**RPP30 Ribonuclease P protein subunit p30 in Homo sapiens (entries 1 to 202 of 608)**

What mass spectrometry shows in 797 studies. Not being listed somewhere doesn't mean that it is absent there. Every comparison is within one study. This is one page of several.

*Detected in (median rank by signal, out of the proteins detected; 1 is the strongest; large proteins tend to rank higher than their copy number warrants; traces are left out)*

* BxPC-3 cells — #500 of 3400 (2 studies, 490 to 500)
* MDA-MB-231-LM2 cells — #830 of 5600 (1 study)
* TIG-3 cells — #920 of 6700 (1 study)
* SCaBER cells — #980 of 5400 (1 study)
* SK-BR-3 cells — #1100 of 5600 (1 study)
* DU145 cells — #1100 of 6200 (2 studies, 1000 to 1300)
* PSN1 cells — #1400 of 8900 (1 study)
* 1321N1 cells — #1600 of 11000 (1 study)
* ChiPS4 cells — #970 of 3900 (1 study)
* HBLAK cells — #770 of 2400 (1 study)
* KYSE-270 cells — #1500 of 8300 (1 study)
* UM-UC-3 cells — #1100 of 4100 (2 studies, 780 to 1400)
* Flp-In T-REx 293 cells — #1600 of 8300 (1 study)
* SK-MEL-147 cells — #1500 of 8000 (1 study)
* BLM cells — #1500 of 7700 (1 study)
* COR-L24 cells — #1600 of 8500 (1 study)
* MCF7-TR cells — #1000 of 3100 (1 study)
* iPSC-derived cardiomyocyte differentiation culture — #1200 of 4400 (1 study)
* skeletal muscle fibers — #1000 of 3200 (1 study)
* MEL202 R625G-DEG cells — #1600 of 7900 (1 study)
* SK-MEL-2 cells — #1500 of 6600 (1 study)
* pancreatic stellate cells — #1200 of 4200 (1 study)
* MOLM-13 cells — #1300 of 4800 (4 studies, 890 to 2400)
* NLF cells — #1100 of 3600 (1 study)
* VM-Cub-1 cells — #940 of 2400 (1 study)
* NCI-H929 cells — #1800 of 8500 (1 study)
* WaGa cells (Homo sapiens with Merkel cell polyomavirus) — #1300 of 4200 (1 study)
* K029A cells — #1600 of 6300 (1 study)
* IMR-90 cells — #1700 of 7500 (1 study)
* LNCaP cells — #1600 of 6100 (6 studies, 1300 to 2600)
* limbal epithelial stem cells — #1300 of 4100 (1 study)
* OV81.2 cells — #1800 of 7200 (1 study)
* SU.86.86 cells — #1800 of 7900 (1 study)
* OVCAR-8 cells — #1700 of 6300 (2 studies, 1500 to 1900)
* MDA-MB-468 cells — #1700 of 6700 (3 studies, 810 to 2300)
* MKL-1 cells (Homo sapiens with Merkel cell polyomavirus) — #1300 of 3900 (1 study)
* A549 cells (Homo sapiens with Simian adenovirus Y25 with Severe acute respiratory syndrome coronavirus 2) — #1700 of 6400 (1 study)
* PeTa cells — #1300 of 3700 (1 study)
* A549 cells (Homo sapiens with Influenza B virus) — #1600 of 5300 (1 study)
* HT-1080 cells — #1500 of 5000 (5 studies, 1100 to 1900)
* lymphoma cell lines — #2100 of 9100 (1 study)
* JeKo-1 cells — #1700 of 5500 (1 study)
* brain endothelial cells — #2100 of 8500 (1 study)
* LS180 cells — #2400 of 11000 (1 study)
* internal thoracic artery endothelial cells — #1200 of 3000 (1 study)
* OPM-2 cells — #2000 of 8100 (1 study)
* cervical squamous cell carcinoma cells — #1800 of 6300 (1 study)
* iPS cells — #1400 of 3800 (4 studies, 1400 to 1900)
* T-ALL cells — #1600 of 4800 (2 studies, 750 to 2400)
* A431 cells — #1800 of 6200 (4 studies, 1400 to 2000)
* HL-60 cells — #1700 of 5500 (4 studies, 1100 to 2900)
* neural stem cells — #2100 of 8400 (2 studies, 1900 to 2400)
* trophectoderm-like cells — #2200 of 8600 (1 study)
* LP-1 cells — #2100 of 8100 (1 study)
* Huh1 cells — #1800 of 5900 (2 studies)
* organotypic epidermis — #1900 of 6700 (1 study)
* aortic endothelial cells — #2200 of 8600 (1 study)
* triple-negative breast cancer cells — #1100 of 2300 (1 study)
* EBC-1 cells — #2000 of 7100 (1 study)
* induced pluripotent stem cells — #2100 of 7700 (15 studies, middle half 1600 to 2600)
* NBL-S cells — #1500 of 3900 (1 study)
* MCF7 and T47D cells — #2100 of 7400 (1 study)
* QH cells — #1400 of 3500 (1 study)
* NCI-H1975 cells — #1800 of 5500 (2 studies, 1600 to 2000)
* T-REx-293 cells — #2000 of 7100 (2 studies, 1500 to 2600)
* prostate tumor orthograft (Homo sapiens with Mus musculus) — #1300 of 3000 (1 study)
* T24 cells — #1800 of 5700 (3 studies, 1800 to 1900)
* OVCAR-3 cells — #2300 of 8700 (2 studies, 2200 to 2400)
* cultured cancer cells — #2200 of 8300 (1 study)
* ventricular zone — #1200 of 2600 (1 study)
* U2OS cells — #1800 of 5400 (17 studies, middle half 1400 to 2500)
* hESC-derived organoids — #2100 of 7200 (1 study)
* MV4-11 cells — #2000 of 6300 (6 studies, 1700 to 3800)
* A2780 cells — #2000 of 6100 (4 studies, 1300 to 2400)
* 1BR3-hTERT cells — #2100 of 7400 (1 study)
* HCT-15 cells — #1800 of 5400 (1 study)
* Jurkat cells — #1900 of 5900 (18 studies, middle half 1500 to 2500)
* pancreatic cancer cells — #2000 of 6300 (3 studies, 1700 to 2600)
* OV231 cells — #2100 of 7200 (1 study)
* cancer cell lines — #2100 of 6900 (2 studies, 2000 to 2300)
* bladder cancer cell lines — #1800 of 4900 (1 study)
* A673 cells — #2000 of 5900 (2 studies, 1500 to 2500)
* prostate cancer cells — #2300 of 8400 (2 studies, 2200 to 2500)
* A549 cells (Homo sapiens with Human adenovirus C serotype 5) — #1900 of 5600 (1 study)
* HEK293T cells — #1900 of 5400 (41 studies, middle half 1400 to 2400)
* EGI-1 cells — #2000 of 5800 (1 study)
* HEK293A cells — #1700 of 4400 (1 study)
* cardiac endothelial cells — #2400 of 8400 (1 study)
* renal proximal tubular epithelial cells — #2300 of 7500 (1 study)
* kidney endothelial cells — #2400 of 8500 (1 study)
* RT-112 cells — #1300 of 2600 (2 studies, 1300 to 1400)
* MCF-7 cells — #1900 of 5400 (23 studies, middle half 1600 to 2600)
* fibroblasts (Homo sapiens with human cytomegalovirus) — #2100 of 6600 (1 study)
* SaOS-2 cells — #2200 of 7000 (1 study)
* RS4;11 cells — #2000 of 5800 (1 study)
* lung endothelial cells — #2400 of 8500 (1 study)
* K562 cells — #2100 of 6200 (20 studies, middle half 1500 to 3000)
* monocytes — #1400 of 2800 (1 study)
* bone marrow plasma cells — #2100 of 5900 (1 study)
* cortical plate — #1400 of 2600 (1 study)
* H4 neuroglioma cells — #1600 of 3500 (1 study)
* endothelial cells — #1800 of 4300 (1 study)
* RD cells — #2400 of 7700 (2 studies, 1800 to 2900)
* SW1463 cells — #2500 of 8600 (1 study)
* HEK293 cells — #2200 of 6600 (39 studies, middle half 1700 to 2500)
* patient-derived tumoroids — #2200 of 6600 (1 study)
* liver endothelial cells — #2500 of 8400 (1 study)
* Hs 578T cells — #2000 of 5600 (2 studies, 1200 to 2800)
* H1792 cells — #1500 of 2900 (1 study)
* monocytes (Homo sapiens with Zika virus) — #1400 of 2800 (1 study)
* RKO cells — #2000 of 5600 (8 studies, middle half 1900 to 3300)
* tumor pericytes — #2000 of 5600 (1 study)
* NCI-H292 cells — #2100 of 6000 (1 study)
* MM.1S cells — #2100 of 5900 (7 studies, 1700 to 3000)
* SW480 cells — #2300 of 7400 (6 studies, 1800 to 3300)
* iPSC-derived midbrain progenitor cells — #2200 of 6700 (1 study)
* colon cancer cells — #2100 of 6100 (1 study)
* renal proximal tubular epithelial cells (Homo sapiens with BK polyomavirus) — #2400 of 7500 (1 study)
* Panc-1 cells — #2200 of 6200 (6 studies, 1400 to 2800)
* gastric cancer cell lines — #2400 of 7500 (1 study)
* HaCaT cells — #2200 of 6600 (5 studies, 1000 to 4100)
* THP-1 cells (Homo sapiens with Semliki Forest virus) — #1900 of 4900 (1 study)
* Kasumi-1 cells — #2000 of 5200 (2 studies, 1700 to 2300)
* T47D cells — #2100 of 5600 (5 studies, 970 to 3800)
* Ramos cells — #2100 of 5500 (4 studies, 1700 to 3400)
* THP-1 cells — #2200 of 6000 (11 studies, middle half 1900 to 2500)
* iPSC-derived endothelial cells — #2300 of 6700 (1 study)
* RPE1 cells — #1900 of 4600 (3 studies, 620 to 3000)
* mobilized peripheral blood CD34+ cells — #2500 of 8300 (1 study)
* LM3 cells — #2000 of 5300 (1 study)
* epithelial cells — #1500 of 2900 (1 study)
* NB4 cells — #2200 of 6000 (1 study)
* RPMI-8226 cells — #2200 of 6200 (2 studies, 1400 to 3000)
* LN-229 cells — #1500 of 2900 (1 study)
* BT-474 cells — #2100 of 5800 (4 studies, 1200 to 3000)
* HT-29 cells — #2400 of 7500 (5 studies, 2100 to 3000)
* skin organoid epidermis — #2400 of 7100 (1 study)
* NCI-H2030 cells — #2100 of 5600 (2 studies)
* LM2 cells — #2400 of 7400 (1 study)
* AML cells — #2100 of 5700 (3 studies, 1500 to 2700)
* LNCaP AI cells — #2300 of 6700 (1 study)
* BE(2)-C cells — #2500 of 7400 (1 study)
* jejunal enteroids — #2300 of 6700 (1 study)
* hematopoietic stem cells — #1700 of 3500 (1 study)
* VCaP cells — #2300 of 6300 (2 studies, 1800 to 2700)
* embryonic stem cells — #2400 of 7200 (5 studies, 2000 to 3100)
* HFFF2 cells (Homo sapiens with Human betaherpesvirus 5) — #2400 of 6800 (1 study)
* cardiac organoids — #2300 of 6600 (1 study)
* A375 cells — #2200 of 6000 (13 studies, middle half 1900 to 2500)
* Flp-In 293 cells — #2500 of 7700 (1 study)
* SCC-25 cells — #1600 of 3300 (1 study)
* acute myeloid leukemia cells — #1900 of 4300 (1 study)
* D283 Med cells — #2800 of 9600 (1 study)
* AC16 cells — #2300 of 6500 (2 studies, 2200 to 2500)
* urothelial tumoroids — #1800 of 3800 (1 study)
* QBI-293 cells — #2400 of 7000 (1 study)
* Caco-2 cells — #2200 of 5700 (4 studies, 590 to 3200)
* HFF-1 cells (Homo sapiens with Human betaherpesvirus 5) — #2100 of 5100 (1 study)
* endothelial colony forming cells — #2700 of 8300 (1 study)
* HCT116 cells — #2200 of 5800 (27 studies, middle half 2000 to 2600)
* A549-ACE2 cells (Homo sapiens with Severe acute respiratory syndrome-related coronavirus) — #2200 of 5700 (1 study)
* MIA PaCa-2 cells — #2300 of 6100 (8 studies, middle half 2000 to 2600)
* LS174T cells — #2300 of 6000 (1 study)
* TT cells — #2700 of 8100 (1 study)
* Panc 10.05 cells — #2200 of 5500 (1 study)
* EOL-1 cells — #2300 of 5900 (1 study)
* SUM159PT cells — #2200 of 5600 (5 studies, 1100 to 3800)
* melanoma — #2500 of 7300 (3 studies, 2000 to 3300)
* dermal microvascular endothelial cells — #2400 of 6700 (2 studies, 2200 to 2700)
* ES-2 cells — #2100 of 4800 (1 study)
* urothelial cells — #2600 of 7500 (1 study)
* cerebral organoids — #2300 of 5700 (6 studies, 2000 to 4900)
* 2102Ep cells — #1700 of 3200 (1 study)
* blood outgrowth endothelial cells — #2700 of 8300 (1 study)
* glioma stem cells — #2500 of 7000 (3 studies, 1400 to 3500)
* A375R cells — #2300 of 5600 (1 study)
* lung microvascular endothelial cells — #2000 of 4600 (1 study)
* iPSC-derived cardiac cells — #2500 of 6800 (1 study)
* MCF10A cells — #2600 of 7200 (5 studies, 970 to 3000)
* lentoid bodies — #2800 of 8700 (1 study)
* naive T cells — #2200 of 5400 (1 study)
* AMO-1 cells — #2200 of 5300 (1 study)
* N/TERT-1 keratinocytes — #2500 of 6900 (1 study)
* A549-ACE2 cells — #2300 of 5400 (2 studies, 2200 to 2300)
* U1 cells (Homo sapiens with Human immunodeficiency virus 1) — #2500 of 6400 (1 study)
* SK-MEL-28 cells — #3200 of 11000 (1 study)
* enteroids — #2400 of 6300 (1 study)
* cancer-associated fibroblasts — #2500 of 6700 (2 studies, 2100 to 2900)
* A1847 cells — #2000 of 4400 (1 study)
* skin fibroblasts — #2200 of 5000 (4 studies, 2200 to 2300)
* Expi293F cells — #1800 of 3400 (1 study)
* glioblastoma stem cells — #1800 of 3400 (1 study)
* KG-1 cells — #2400 of 6000 (1 study)
* urothelial cells (Homo sapiens with BK polyomavirus) — #2700 of 7500 (1 study)
* TEX cells — #2600 of 6800 (1 study)
* HUVEC — #2700 of 7500 (4 studies, 1900 to 3500)
* T2 cells — #2100 of 4700 (1 study)
* SIG-M5 cells — #2400 of 5800 (1 study)
* placenta barrier model — #2600 of 7000 (1 study)
* MDA-MB-231 cells — #2400 of 5700 (21 studies, middle half 1800 to 2800)
* MEG-01 cells — #2700 of 7300 (2 studies, 2500 to 2900)
* AsPC-1 cells — #2300 of 5300 (2 studies, 2000 to 2600)